== PAX9 Paired box protein Pax-9 in Homo sapiens ==

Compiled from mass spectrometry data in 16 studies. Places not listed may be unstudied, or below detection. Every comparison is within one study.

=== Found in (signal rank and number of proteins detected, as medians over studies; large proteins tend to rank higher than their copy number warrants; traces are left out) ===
  TT cells; rank 3500 of 8100 (1 study)
  1321N1 cells; rank 4200 of 11000 (1 study)
  NCI-H660 cells; rank 4000 of 9500 (1 study)
  DAOY cells; rank 3900 of 7000 (1 study)
  OV231 cells; rank 4000 of 7200 (1 study)
  esophagus; rank 3900 of 6000 (1 study)
  prostate cancer cells; rank 5600 of 9600 (1 study)
  KYSE-270 cells; rank 5300 of 8300 (1 study)
  head and neck squamous cell carcinoma tumor; rank 6000 of 9200 (1 study)

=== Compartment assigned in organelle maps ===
  nucleus; NCI-H1568 cells, NCI-H2009 cells, NCI-H727 cells

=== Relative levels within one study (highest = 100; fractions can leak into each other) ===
  esophagus cancer cell lines 100, upper aerodigestive tract cancer cell lines 69, bone cancer cell lines 47, central nervous system cancer cell lines 23, down to autonomic ganglia cancer cell lines 7
  LCC2 cells 100, HCC1954 cells 93, HCC70 cells 90, SK-BR-3 cells 78, down to HCC1187 cells 47
  MDA-MB-453 cells 100, SUM185PE cells 68, MDA-MB-468 cells 48, HCC1599 cells 46, down to BT-549 cells 30
  MOLT-16 cells 100, Jurkat cells 76, MOLT-4 cells 62, SEM cells 61, down to MOLT-13 cells 12
  TT cells 100, KYSE-270 cells 28, SU.86.86 cells 2

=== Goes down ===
  gefitinib-resistant HCC827/GR vs parental HCC827 — human HCC827 lung adenocarcinoma cells — quantified only in HCC827 parental (n=3)
  compound T (48 h) vs DMSO — human NCI-H660 cells — 1.7x (n=3)
  wheldone (1 µM, 24 h) vs DMSO — human OV231 ovarian cancer cells — 1.5x (n=3)
  wheldone (1 µM, 24 h) vs DMSO — human OV81.2 ovarian cancer cells — 1.7x (n=3)
  compound T (48 h) vs DMSO — human PC3 cells — 1.8x (n=3)

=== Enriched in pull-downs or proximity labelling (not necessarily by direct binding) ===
  EGFP-MAST1 truncation mast116 pull-down vs EGFP alone — GFP-Trap pull-downs from human HEK293 cells overexpressing EGFP-tagged constructs — quantified only in MAST1 trunc 116 (n=3)
  EGFP-MAST1 truncation mast168 pull-down vs EGFP alone — GFP-Trap pull-downs from human HEK293 cells overexpressing EGFP-tagged constructs — quantified only in MAST1 trunc 168 (n=3)
  Ac4GalNAz-labelled pull-down vs vehicle (DMSO) pull-down — streptavidin pull-downs of newly synthesized extracellular matrix proteins from human NCI-H358 lung carcinoma cells grown in decellularized rat lung scaffolds — quantified only in scaffold Ac4GalNAz (n=3)